# trans-Zeatin

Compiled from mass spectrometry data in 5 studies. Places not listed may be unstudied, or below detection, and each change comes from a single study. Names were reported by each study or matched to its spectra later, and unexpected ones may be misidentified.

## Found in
inflorescence (Arabidopsis thaliana); 1 study
flag leaf (Oryza sativa); 1 study
leaf (Sisymbrium officinale); 1 study
small intestine contents (microbial community with Mus musculus); 1 study
small intestine lumen (microbial community with Homo sapiens); 1 study
stool (microbial community with Homo sapiens); 1 study